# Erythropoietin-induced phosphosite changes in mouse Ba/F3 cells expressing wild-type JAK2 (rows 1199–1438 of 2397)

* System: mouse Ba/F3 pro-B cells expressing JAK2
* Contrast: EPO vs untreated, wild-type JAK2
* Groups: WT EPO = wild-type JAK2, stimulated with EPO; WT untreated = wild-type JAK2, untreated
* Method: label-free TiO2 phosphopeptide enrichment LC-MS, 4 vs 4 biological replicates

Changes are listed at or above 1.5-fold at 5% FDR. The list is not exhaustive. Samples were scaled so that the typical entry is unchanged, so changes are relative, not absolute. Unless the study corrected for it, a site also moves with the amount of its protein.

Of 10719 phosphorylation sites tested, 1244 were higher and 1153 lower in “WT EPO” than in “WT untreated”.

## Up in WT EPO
* Protein LYRIC (Mtdh T96) [Q80WJ7]; 2.6×, 3/3 agree, q=0.009
* Histone-lysine N-methyltransferase SETD1A (Setd1a T1174 and/or S1176) [E9PYH6]; 2.6×, 4/4 agree, q=0.01
* mRNA (2'-O-methyladenosine-N(6)-)-methyltransferase (Pcif1 S30) [P59114]; 2.6×, 4/4 agree, q=0.003
* CREB-regulated transcription coactivator 1 (Crtc1 T423) [Q68ED7]; 2.6×, 3/3 agree, q=0.004
* ATR-interacting protein (Atrip S97) [Q8BMG1]; 2.6×, 3/3 agree, q=0.006
* B-cell CLL/lymphoma 9-like protein (Bcl9l S944) [Q67FY2]; 2.6×, 4/4 agree, q=0.002
* Malate dehydrogenase, cytoplasmic (Mdh1 S241) [P14152]; 2.6×, 4/4 agree, q=0.02
* G2 and S phase-expressed protein 1 (Gtse1 S73) [Q8R080]; 2.6×, 4/4 agree, q=0.002
* TNF receptor-associated factor 1 (Traf1 S63) [P39428]; 2.6×, 4/4 agree, q=0.02
* Zyxin (Zyx S336) [Q62523]; 2.6×, 4/4 agree, q=0.01
* Heterogeneous nuclear ribonucleoprotein A3 (Hnrnpa3 S359) [Q8BG05]; 2.6×, 4/4 agree, q=0.01
* Lysine-specific demethylase 4B (Kdm4b S1053) [Q91VY5]; 2.6×, 4/4 agree, q=0.007
* FACT complex subunit SSRP1 (Ssrp1 S667) [Q08943]; 2.6×, 4/4 agree, q=0.02
* Polyisoprenoid diphosphate/phosphate phosphohydrolase PLPP6 (Plpp6 S24) [Q9D4F2]; 2.6×, 4/4 agree, q=0.007
* Glucocorticoid receptor (Nr3c1 T168) [P06537]; 2.6×, 2/2 agree, q=0.01
* AF4/FMR2 family member 1 (Aff1 T362) [O88573]; 2.6×, 3/3 agree, q=0.02
* Proto-oncogene vav (Vav1 S182) [P27870]; 2.6×, 4/4 agree, q=0.02
* Transcriptional regulator ATRX (Atrx S1057) [Q61687]; 2.6×, 4/4 agree, q=0.05
* Myb-binding protein 1A (Mybbp1a S6) [Q7TPV4]; 2.6×, 4/4 agree, q=0.005
* Poly(ADP-ribose) glycohydrolase (Parg S297) [O88622]; 2.6×, 4/4 agree, q=0.005
* Proliferation marker protein Ki-67 (Mki67 S588) [E9PVX6]; 2.6×, 4/4 agree, q=0.01
* E3 ubiquitin-protein ligase UBR4 (Ubr4 S2892) [A2AN08]; 2.6×, 3/3 agree, q=0.005
* CDK5 regulatory subunit-associated protein 2 (Cdk5rap2 S1363) [Q8K389]; 2.5×, 2/2 agree, q=0.03
* E3 ubiquitin-protein ligase RING1 (Ring1 S229) [O35730]; 2.5×, 4/4 agree, q=0.01
* Vesicle-associated membrane protein 4 (Vamp4 S90) [O70480]; 2.5×, 4/4 agree, q=0.009
* Eukaryotic translation initiation factor 4E-binding protein 2 (Eif4ebp2 S65) [P70445]; 2.5×, 4/4 agree, q=0.01
* COP9 signalosome complex subunit 7a (Cops7a S232) [Q9CZ04]; 2.5×, 3/3 agree, q=0.02
* tRNA-specific adenosine deaminase 1 (Adat1 S191) [Q9JHI2]; 2.5×, 4/4 agree, q=0.006
* UV excision repair protein RAD23 homolog B (Rad23b T155) [P54728]; 2.5×, 4/4 agree, q=0.004
* EH domain-binding protein 1-like protein 1 (Ehbp1l1 S1460) [Q99MS7]; 2.5×, 3/3 agree, q=0.03
* Ribosomal RNA small subunit methyltransferase NEP1 (Emg1 S16) [O35130]; 2.5×, 4/4 agree, q=0.007
* DET1- and DDB1-associated protein 1 (Dda1 S33) [Q9D9Z5]; 2.5×, 4/4 agree, q=0.02
* Nuclear envelope pore membrane protein POM 121 (Pom121 S367) [Q8K3Z9]; 2.5×, 4/4 agree, q=0.006
* Src kinase-associated phosphoprotein 2 (Skap2 S5) [Q3UND0]; 2.5×, 4/4 agree, q=0.005
* Clathrin interactor 1 (Clint1 T302) [Q99KN9]; 2.5×, 3/3 agree, q=0.02
* CREB-regulated transcription coactivator 1 (Crtc1 S429) [Q68ED7]; 2.5×, 4/4 agree, q=0.004
* Male-specific lethal 1 homolog (Msl1 S207) [Q6PDM1]; 2.5×, 4/4 agree, q=0.01
* 5'-3' exoribonuclease 2 (Xrn2 S487) [Q9DBR1]; 2.5×, 4/4 agree, q=0.03
* Centromere-associated protein E (Cenpe S2426) [Q6RT24]; 2.5×, 4/4 agree, q=0.005
* Serine/threonine-protein kinase OSR1 (Oxsr1 S359) [Q6P9R2]; 2.5×, 4/4 agree, q=0.01
* Protein EVI2B (Evi2b S269 and/or S272) [Q8VD58]; 2.5×, 4/4 agree, q=0.007
* HMG box transcription factor BBX (Bbx S159) [Q8VBW5]; 2.5×, 2/2 agree, q=0.009
* Transcription factor 12 (Tcf12 S333) [Q61286]; 2.5×, 4/4 agree, q=0.003
* Protein kinase C (Prkca S319) [P20444]; 2.5×, 3/3 agree, q=0.03
* Large ribosomal subunit protein P2 (Rplp2 S16) [P99027]; 2.5×, 4/4 agree, q=0.02
* Small ribosomal subunit protein eS27 (Rps27 S78) [Q6ZWU9]; 2.5×, 4/4 agree, q=0.02
* Maternal embryonic leucine zipper kinase (Melk S452) [Q61846]; 2.5×, 4/4 agree, q=0.005
* AF4/FMR2 family member 4 (Aff4 S175) [Q9ESC8]; 2.5×, 4/4 agree, q=0.01
* Tau-tubulin kinase 2 (Ttbk2 T431) [Q3UVR3]; 2.5×, 4/4 agree, q=0.01
* Serine/arginine-rich splicing factor 2 (Srsf2 S202) [Q62093]; 2.5×, 4/4 agree, q=0.003
* Thioredoxin-related transmembrane protein 1 (Tmx1 S245) [Q8VBT0]; 2.5×, 4/4 agree, q=0.006
* SH3 domain-binding protein 1 (Sh3bp1 S632) [P55194]; 2.5×, 4/4 agree, q=0.009
* B-cell CLL/lymphoma 9 protein (Bcl9 S877) [Q9D219]; 2.5×, 4/4 agree, q=0.01
* PDZ and LIM domain protein 2 (Pdlim2 S199) [Q8R1G6]; 2.5×, 4/4 agree, q=0.007
* Serine/threonine-protein kinase 10 (Stk10 T950) [O55098]; 2.5×, 4/4 agree, q=0.02
* Rho GTPase-activating protein 19 (Arhgap19 S420) [Q8BRH3]; 2.5×, 4/4 agree, q=0.03
* SWI/SNF-related matrix-associated actin-dependent regulator of chromatin subfamily A member 4 (Smarca4 S1349) [Q3TKT4]; 2.5×, 3/3 agree, q=0.01
* Protein numb homolog (Numb S244) [Q9QZS3]; 2.5×, 4/4 agree, q=0.04
* Rho GTPase-activating protein 17 (Arhgap17 S671) [Q3UIA2]; 2.4×, 4/4 agree, q=0.008
* Dedicator of cytokinesis protein 2 (Dock2 S1729) [Q8C3J5]; 2.4×, 4/4 agree, q=0.03
* Luc7-like protein 3 (Luc7l3 S115) [Q5SUF2]; 2.4×, 4/4 agree, q=0.005
* Chromosome alignment-maintaining phosphoprotein 1 (Champ1 S617) [Q8K327]; 2.4×, 4/4 agree, q=0.003
* Biorientation of chromosomes in cell division protein 1-like 1 (Bod1l S236) [E9Q6J5]; 2.4×, 4/4 agree, q=0.002
* CCAAT/enhancer-binding protein beta (Cebpb T188) [P28033]; 2.4×, 4/4 agree, q=0.02
* Shugoshin 1 (Sgo1 S120) [Q9CXH7]; 2.4×, 4/4 agree, q=0.006
* 17S U2 SnRNP complex component HTATSF1 (Htatsf1 S388) [Q8BGC0]; 2.4×, 4/4 agree, q=0.01
* Plectin (Plec S1443) [Q9QXS1]; 2.4×, 4/4 agree, q=0.002
* Zinc finger protein 318 (Znf318 S557) [Q99PP2]; 2.4×, 4/4 agree, q=0.003
* PDZ domain-containing protein 8 (Pdzd8 S982) [B9EJ80]; 2.4×, 4/4 agree, q=0.05
* E3 ubiquitin-protein ligase TRIM56 (Trim56 S376) [Q80VI1]; 2.4×, 4/4 agree, q=0.02
* Protein NDRG3 (Ndrg3 S335) [Q9QYF9]; 2.4×, 4/4 agree, q=0.01
* General transcription and DNA repair factor IIH helicase/translocase subunit XPB (Ercc3 S234) [P49135]; 2.4×, 3/3 agree, q=0.04
* MAP7 domain-containing protein 1 (Map7d1 S454) [A2AJI0]; 2.4×, 3/3 agree, q=0.04
* MLX-interacting protein (Mlxip S39) [Q2VPU4]; 2.4×, 4/4 agree, q=0.008
* MLX-interacting protein (Mlxip S33) [Q2VPU4]; 2.4×, 4/4 agree, q=0.008
* Ferritin heavy chain (Fth1 S114) [P09528]; 2.4×, 4/4 agree, q=0.04
* Transcription initiation factor TFIID subunit 6 (Taf6 S532) [Q62311]; 2.4×, 4/4 agree, q=0.003
* Tetratricopeptide repeat protein 14 (Ttc14 S714) [Q9CSP9]; 2.4×, 2/2 agree, q=0.03
* General transcription factor 3C polypeptide 1 (Gtf3c1 S1477) [Q8K284]; 2.4×, 3/3 agree, q=0.02
* Zinc finger protein 768 (Znf768 S36) [Q8R0T2]; 2.4×, 4/4 agree, q=0.03
* Unconventional myosin-IXb (Myo9b S1101) [Q9QY06]; 2.4×, 4/4 agree, q=0.03
* B-cell CLL/lymphoma 9-like protein (Bcl9l S939) [Q67FY2]; 2.4×, 4/4 agree, q=0.01
* Moesin (Msn S407) [P26041]; 2.4×, 4/4 agree, q=0.04
* AF4/FMR2 family member 1 (Aff1 T358) [O88573]; 2.4×, 4/4 agree, q=0.02
* ATP-binding cassette sub-family F member 3 (Abcf3 S115) [Q8K268]; 2.4×, 2/2 agree, q=0.02
* Chromobox protein homolog 5 (Cbx5 S14) [Q61686]; 2.4×, 4/4 agree, q=0.008
* Chromosome alignment-maintaining phosphoprotein 1 (Champ1 S110) [Q8K327]; 2.4×, 4/4 agree, q=0.01
* 17S U2 SnRNP complex component HTATSF1 (Htatsf1 S404) [Q8BGC0]; 2.4×, 4/4 agree, q=0.02
* GRB2-associated-binding protein 2 (Gab2 T388) [Q9Z1S8]; 2.4×, 4/4 agree, q=0.02
* Tumor necrosis factor (Tnf S5) [P06804]; 2.4×, 4/4 agree, q=0.007
* Heterogeneous nuclear ribonucleoproteins A2/B1 (Hnrnpa2b1 S212) [O88569]; 2.4×, 4/4 agree, q=0.006
* Transcriptional regulator ATRX (Atrx S730) [Q61687]; 2.4×, 2/2 agree, q=0.02
* Kinesin-like protein KIF15 (Kif15 S568) [Q6P9L6]; 2.4×, 4/4 agree, q=0.02
* Jouberin (Ahi1 S974) [Q8K3E5]; 2.4×, 4/4 agree, q=0.002
* Lupus La protein homolog (Ssb S94) [P32067]; 2.4×, 4/4 agree, q=0.02
* Zinc finger protein 40 (Hivep1 S1030) [Q03172]; 2.4×, 4/4 agree, q=0.003
* Chromodomain-helicase-DNA-binding protein 2 (Chd2 S1727) [E9PZM4]; 2.4×, 4/4 agree, q=0.02
* Proline-rich protein 12 (Prr12 S383) [E9PYL2]; 2.4×, 2/2 agree, q=0.05
* Paxillin (Pxn S130) [Q8VI36]; 2.4×, 4/4 agree, q=0.002
* Paxillin (Pxn S126) [Q8VI36]; 2.4×, 4/4 agree, q=0.002
* Protein Wiz (Wiz S1342 and/or S1347) [O88286]; 2.4×, 4/4 agree, q=0.01
* Sequestosome-1 (Sqstm1 T272) [Q64337]; 2.4×, 4/4 agree, q=0.005
* PDZ and LIM domain protein 2 (Pdlim2 S204) [Q8R1G6]; 2.4×, 4/4 agree, q=0.01
* UV radiation resistance-associated protein (Uvrag S508) [Q8K245]; 2.4×, 2/2 agree, q=0.01
* Protein SET (Set S7) [Q9EQU5]; 2.4×, 4/4 agree, q=0.003
* GTP cyclohydrolase 1 (Gch1 S24) [Q05915]; 2.4×, 4/4 agree, q=0.003
* Transcription factor 12 (Tcf12 S386) [Q61286]; 2.3×, 4/4 agree, q=0.01
* Striatin (Strn S259) [O55106]; 2.3×, 4/4 agree, q=0.005
* Cyclic AMP-dependent transcription factor ATF-2 (Atf2 S289) [P16951]; 2.3×, 4/4 agree, q=0.02
* Serine/threonine-protein phosphatase 6 regulatory subunit 1 (Ppp6r1 S529) [Q7TSI3]; 2.3×, 4/4 agree, q=0.02
* Serine/threonine-protein phosphatase 6 regulatory subunit 1 (Ppp6r1 S530) [Q7TSI3]; 2.3×, 4/4 agree, q=0.02
* Zinc finger ZZ-type and EF-hand domain-containing protein 1 (Zzef1 S1535) [Q5SSH7]; 2.3×, 4/4 agree, q=0.002
* E3 ubiquitin-protein ligase UBR4 (Ubr4 S1876) [A2AN08]; 2.3×, 4/4 agree, q=0.006
* Tau-tubulin kinase 2 (Ttbk2 S428) [Q3UVR3]; 2.3×, 4/4 agree, q=0.01
* Tyrosine-protein kinase BTK (Btk S289) [P35991]; 2.3×, 4/4 agree, q=0.02
* Heterogeneous nuclear ribonucleoprotein L (Hnrnpl S98) [Q8R081]; 2.3×, 4/4 agree, q=0.03
* Mitogen-activated protein kinase kinase kinase 3 (Map3k3 S166) [Q61084]; 2.3×, 4/4 agree, q=0.05
* Forkhead box protein K1 (Foxk1 T408) [P42128]; 2.3×, 3/3 agree, q=0.008
* Serine/threonine-protein kinase ULK1 (Ulk1 S477 and/or S479) [O70405]; 2.3×, 2/2 agree, q=0.02
* E3 SUMO-protein ligase RanBP2 (Ranbp2 S1818) [Q9ERU9]; 2.3×, 3/3 agree, q=0.02

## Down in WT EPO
* Brefeldin A-inhibited guanine nucleotide-exchange protein 2 (Arfgef2 S624) [A2A5R2]; 2.2×, 3/3 agree, q=0.04
* Eukaryotic translation initiation factor 4 gamma 1 (Eif4g1 T214) [Q6NZJ6]; 2.2×, 2/2 agree, q=0.04
* Zinc finger protein 687 (Znf687 S71) [Q9D2D7]; 2.2×, 3/3 agree, q=0.03
* Matrin-3 (Matr3 S604) [Q8K310]; 2.2×, 4/4 agree, q=0.005
* Tuftelin-interacting protein 11 (Tfip11 S96) [Q9ERA6]; 2.2×, 4/4 agree, q=0.02
* SAM domain-containing protein SAMSN-1 (Samsn1 S41) [P57725]; 2.2×, 4/4 agree, q=0.01
* Transmembrane channel-like protein 8 (Tmc8 S669) [Q7TN58]; 2.2×, 2/2 agree, q=0.03
* Tuftelin-interacting protein 11 (Tfip11 S99) [Q9ERA6]; 2.2×, 4/4 agree, q=0.02
* Mitogen-activated protein kinase kinase kinase 5 (Map3k5 S1036) [O35099]; 2.2×, 4/4 agree, q=0.004
* Lariat debranching enzyme (Dbr1 S505) [Q923B1]; 2.2×, 4/4 agree, q=0.02
* P2Y purinoceptor 1 (P2ry1 S354) [P49650]; 2.2×, 3/3 agree, q=0.01
* DNA topoisomerase 2-beta (Top2b S1400) [Q64511]; 2.2×, 4/4 agree, q=0.02
* Bridging integrator 2 (Bin2 S463) [D3Z6Q9]; 2.2×, 4/4 agree, q=0.03
* Runt-related transcription factor 1 (Runx1 T14) [Q03347]; 2.2×, 4/4 agree, q=0.007
* MICAL-like protein 1 (Micall1 T477) [Q8BGT6]; 2.2×, 2/2 agree, q=0.04
* Claspin (Clspn S26) [Q80YR7]; 2.2×, 3/3 agree, q=0.01
* Regulator of G-protein signaling 14 (Rgs14 S218) [P97492]; 2.2×, 3/3 agree, q=0.02
* Zinc finger CCCH domain-containing protein 13 (Zc3h13 S1093) [E9Q784]; 2.2×, 4/4 agree, q=0.01
* DNA excision repair protein ERCC-5 (Ercc5 S571) [P35689]; 2.2×, 4/4 agree, q=0.004
* Far upstream element-binding protein 2 (Khsrp S130) [Q3U0V1]; 2.2×, 4/4 agree, q=0.01
* Mediator of RNA polymerase II transcription subunit 12 (Med12 S701) [A2AGH6]; 2.2×, 4/4 agree, q=0.003
* Histone-lysine N-methyltransferase SETDB1 (Setdb1 S504) [O88974]; 2.2×, 3/3 agree, q=0.04
* Pleckstrin homology domain-containing family G member 3 (Plekhg3 S766) [Q4VAC9]; 2.1×, 3/3 agree, q=0.02
* Atrophin-1 (Atn1 S103) [O35126]; 2.1×, 3/3 agree, q=0.02
* Exosome complex component RRP45 (Exosc9 S393 and/or S395) [Q9JHI7]; 2.1×, 4/4 agree, q=0.004
* Sorbin and SH3 domain-containing protein 1 (Sorbs1 S1205) [Q62417]; 2.1×, 4/4 agree, q=0.01
* Coiled-coil domain-containing protein 88B (Ccdc88b S1350) [Q4QRL3]; 2.1×, 4/4 agree, q=0.009
* Coiled-coil domain-containing protein 88B (Ccdc88b S1353) [Q4QRL3]; 2.1×, 4/4 agree, q=0.009
* Beta-arrestin-1 (Arrb1 S412) [Q8BWG8]; 2.1×, 4/4 agree, q=0.02
* E3 ubiquitin-protein ligase CBL-B (Cblb S476) [Q3TTA7]; 2.1×, 4/4 agree, q=0.005
* TSC22 domain family protein 4 (Tsc22d4 T183) [Q9EQN3]; 2.1×, 4/4 agree, q=0.008
* Lipopolysaccharide-responsive and beige-like anchor protein (Lrba S1245) [Q9ESE1]; 2.1×, 4/4 agree, q=0.02
* Transmembrane protein 154 (Tmem154 S110) [Q8C4Q9]; 2.1×, 4/4 agree, q=0.01
* Stromal interaction molecule 1 (Stim1 S512) [P70302]; 2.1×, 3/3 agree, q=0.003
* DDB1- and CUL4-associated factor 8 (Dcaf8 S124) [Q8N7N5]; 2.1×, 4/4 agree, q=0.02
* Pericentriolar material 1 protein (Pcm1 S119) [Q9R0L6]; 2.1×, 4/4 agree, q=0.003
* Leukocyte-specific transcript 1 protein (Lst1 S56) [O08843]; 2.1×, 4/4 agree, q=0.04
* Protein NDRG3 (Ndrg3 S341) [Q9QYF9]; 2.1×, 3/3 agree, q=0.02
* Glucocorticoid-induced transcript 1 protein (Glcci1 S139) [Q8K3I9]; 2.1×, 4/4 agree, q=0.01
* Sentrin-specific protease 7 (Senp7 S25) [Q8BUH8]; 2.1×, 2/2 agree, q=0.03
* F-box/LRR-repeat protein 20 (Fbxl20 T417) [Q9CZV8]; 2.1×, 4/4 agree, q=0.01
* Casein kinase I isoform delta (Csnk1d S331) [Q9DC28]; 2.1×, 3/3 agree, q=0.04
* Cytoplasmic phosphatidylinositol transfer protein 1 (Pitpnc1 S274) [Q8K4R4]; 2.1×, 3/3 agree, q=0.01
* Multiple ankyrin repeats single KH domain binding protein 3 (Maskbp3 S558) [F6RUI8]; 2.1×, 3/3 agree, q=0.02
* E3 SUMO-protein ligase PIAS1 (Pias1 S506) [O88907]; 2.1×, 2/2 agree, q=0.04
* DNA topoisomerase 2-beta (Top2b S1387) [Q64511]; 2.1×, 4/4 agree, q=0.004
* Putative Polycomb group protein ASXL2 (Asxl2 S395) [Q8BZ32]; 2.1×, 4/4 agree, q=0.005
* Lariat debranching enzyme (Dbr1 S489) [Q923B1]; 2.1×, 4/4 agree, q=0.002
* Lamina-associated polypeptide 2, isoforms alpha/zeta (Tmpo S79) [Q61033]; 2.1×, 3/3 agree, q=0.04
* Myeloid/lymphoid or mixed-lineage leukemia; translocated to, 6 (Mllt6 S411) [B1AR09]; 2.1×, 4/4 agree, q=0.02
* RNA-binding protein MEX3D (Mex3d T491) [Q3UE17]; 2.1×, 4/4 agree, q=0.005
* SAM domain-containing protein SAMSN-1 (Samsn1 S107) [P57725]; 2.1×, 4/4 agree, q=0.003
* Dedicator of cytokinesis protein 5 (Dock5 S1832) [B2RY04]; 2.1×, 4/4 agree, q=0.02
* Zinc finger protein ZFPM1 (Zfpm1 S286) [O35615]; 2.1×, 4/4 agree, q=0.002
* Signal-induced proliferation-associated 1-like protein 1 (Sipa1l1 S211) [Q8C0T5]; 2.1×, 4/4 agree, q=0.01
* Proton-activated chloride channel (Pacc1 S54) [Q9D771]; 2.1×, 3/3 agree, q=0.02
* Kinesin-like protein (Kif13b S1380) [E9Q4K7]; 2.1×, 4/4 agree, q=0.03
* Zinc finger protein 687 (Znf687 S1184 and/or S1191) [Q9D2D7]; 2.1×, 3/3 agree, q=0.04
* RB1-inducible coiled-coil protein 1 (Rb1cc1 S643) [Q9ESK9]; 2.1×, 4/4 agree, q=0.02
* Adenomatous polyposis coli protein (Apc S2533 and/or S2535) [Q61315]; 2.1×, 3/3 agree, q=0.04
* F-box/LRR-repeat protein 20 (Fbxl20 S421) [Q9CZV8]; 2.1×, 4/4 agree, q=0.03
* Atrophin-1 (Atn1 S34) [O35126]; 2.1×, 3/3 agree, q=0.01
* Histone H1.3 (H1-3 S105) [P43277]; 2.1×, 4/4 agree, q=0.02
* Phosphatidate cytidylyltransferase 2 (Cds2 S20) [Q99L43]; 2.1×, 4/4 agree, q=0.03
* Myocyte-specific enhancer factor 2A (Mef2a S233) [Q60929]; 2.1×, 4/4 agree, q=0.006
* Plakophilin-4 (Pkp4 S280) [Q68FH0]; 2.1×, 2/2 agree, q=0.02
* Microtubule cross-linking factor 2 (Mtcl2 S1405) [E1U8D0]; 2.1×, 3/3 agree, q=0.005
* SR-related and CTD-associated factor 4 (Scaf4 S1167) [Q7TSH6]; 2.1×, 4/4 agree, q=0.008
* CASP8-associated protein 2 (Casp8ap2 S1516) [Q9WUF3]; 2.1×, 4/4 agree, q=0.01
* Protein IWS1 homolog (Iws1 S384) [Q8C1D8]; 2.1×, 4/4 agree, q=0.004
* DNA-directed RNA polymerase I subunit RPA34 (Polr1g S187) [Q76KJ5]; 2.1×, 4/4 agree, q=0.002
* Anaphase-promoting complex subunit 4 (Anapc4 S779) [Q91W96]; 2.1×, 4/4 agree, q=0.03
* Cell cycle checkpoint control protein RAD9A (Rad9a S373) [Q9Z0F6]; 2.1×, 4/4 agree, q=0.009
* Protein FAM117A (Fam117a S412) [Q7TNF9]; 2.1×, 4/4 agree, q=0.04
* FMR1-interacting protein NUFIP2 (Nufip2 S213) [Q5F2E7]; 2.1×, 4/4 agree, q=0.004
* Protein IWS1 homolog (Iws1 S386) [Q8C1D8]; 2.1×, 4/4 agree, q=0.004
* OTU domain-containing protein 4 (Otud4 S1016) [B2RRE7]; 2.1×, 4/4 agree, q=0.03
* Unconventional myosin-IXb (Myo9b S1949) [Q9QY06]; 2.1×, 4/4 agree, q=0.05
* ATPase WRNIP1 (Wrnip1 S151) [Q91XU0]; 2.1×, 2/2 agree, q=0.05
* E1A-binding protein p400 (Ep400 S754) [Q8CHI8]; 2.1×, 4/4 agree, q=0.02
* DNA ligase 3 (Lig3 S906) [P97386]; 2.1×, 4/4 agree, q=0.04
* Splicing factor, arginine/serine-rich 19 (Scaf1 T936) [Q5U4C3]; 2.1×, 4/4 agree, q=0.04
* Ras and Rab interactor 3 (Rin3 S481) [P59729]; 2.1×, 4/4 agree, q=0.01
* DNA replication licensing factor MCM2 (Mcm2 S26) [P97310]; 2.1×, 4/4 agree, q=0.003
* Pumilio homolog 2 (Pum2 S136) [Q80U58]; 2.1×, 3/3 agree, q=0.03
* Calnexin (Canx S553) [P35564]; 2.1×, 4/4 agree, q=0.01
* Ubinuclein-2 (Ubn2 S1091) [Q80WC1]; 2.1×, 4/4 agree, q=0.01
* Microtubule-associated protein 4 (Map4 S1046) [P27546]; 2.1×, 4/4 agree, q=0.02
* Cytoplasmic polyadenylation element-binding protein 4 (Cpeb4 S99) [Q7TN98]; 2×, 4/4 agree, q=0.01
* Rho GTPase-activating protein 6 (Arhgap6 S758) [O54834]; 2×, 2/2 agree, q=0.03
* Eukaryotic translation initiation factor 4 gamma 3 (Eif4g3 T168) [Q80XI3]; 2×, 4/4 agree, q=0.01
* AMP deaminase 2 (Ampd2 S113) [Q9DBT5]; 2×, 4/4 agree, q=0.009
* Mis18-binding protein 1 (Mis18bp1 S907) [Q80WQ8]; 2×, 2/2 agree, q=0.03
* Endothelial transcription factor GATA-2 (Gata2 S192) [O09100]; 2×, 4/4 agree, q=0.006
* TRIO and F-actin-binding protein (Triobp S1101) [Q99KW3]; 2×, 4/4 agree, q=0.02
* Ral GTPase-activating protein subunit alpha-1 (Ralgapa1 S772) [Q6GYP7]; 2×, 3/3 agree, q=0.02
* Calnexin (Canx S563) [P35564]; 2×, 4/4 agree, q=0.02
* Protein phosphatase 1 regulatory subunit 7 (Ppp1r7 S24) [Q3UM45]; 2×, 4/4 agree, q=0.02
* High mobility group protein HMG-I/HMG-Y (Hmga1 S9) [P17095]; 2×, 4/4 agree, q=0.01
* Histone-lysine N-methyltransferase EZH2 (Ezh2 S363) [Q61188]; 2×, 4/4 agree, q=0.004
* Serine/arginine repetitive matrix protein 2 (Srrm2 S1538) [Q8BTI8]; 2×, 4/4 agree, q=0.01
* Iron-sulfur cluster assembly enzyme ISCU (Iscu S21) [Q9D7P6]; 2×, 4/4 agree, q=0.005
* Glucocorticoid-induced transcript 1 protein (Glcci1 S99) [Q8K3I9]; 2×, 4/4 agree, q=0.02
* Myb-binding protein 1A (Mybbp1a S1318) [Q7TPV4]; 2×, 4/4 agree, q=0.004
* Lamina-associated polypeptide 2, isoforms alpha/zeta (Tmpo T159) [Q61033]; 2×, 4/4 agree, q=0.002
* Pleckstrin homology-like domain family B member 1 (Phldb1 S553 and/or S557) [Q6PDH0]; 2×, 4/4 agree, q=0.005
* Scaffold attachment factor B1 (Safb S24) [D3YXK2]; 2×, 3/3 agree, q=0.02
* Biorientation of chromosomes in cell division protein 1-like 1 (Bod1l S2739) [E9Q6J5]; 2×, 2/2 agree, q=0.03
* Hyccin (Hycc1 S453) [Q6P9N1]; 2×, 3/3 agree, q=0.03
* GRIP1-associated protein 1 (Gripap1 S634) [Q8VD04]; 2×, 3/3 agree, q=0.04
* Kinase suppressor of Ras 1 (Ksr1 S320) [Q61097]; 2×, 4/4 agree, q=0.02
* Zinc finger protein 592 (Znf592 S146) [Q8BHZ4]; 2×, 4/4 agree, q=0.01
* Unconventional myosin-IXb (Myo9b S1218) [Q9QY06]; 2×, 4/4 agree, q=0.02
* Protein-tyrosine-phosphatase (Ptpn21 S673) [Q62136]; 2×, 4/4 agree, q=0.01
* Protein-tyrosine-phosphatase (Ptpn21 S679) [Q62136]; 2×, 4/4 agree, q=0.01
* Inositol hexakisphosphate and diphosphoinositol-pentakisphosphate kinase 1 (Ppip5k1 S939) [A2ARP1]; 2×, 4/4 agree, q=0.008
* Protein DENND6A (Dennd6a S13) [Q8BH65]; 2×, 2/2 agree, q=0.03
* RNA-binding protein 25 (Rbm25 S578) [B2RY56]; 2×, 4/4 agree, q=0.002
* Cytoplasmic phosphatidylinositol transfer protein 1 (Pitpnc1 S270) [Q8K4R4]; 2×, 3/3 agree, q=0.03
* Rho GTPase-activating protein 6 (Arhgap6 S790) [O54834]; 2×, 4/4 agree, q=0.03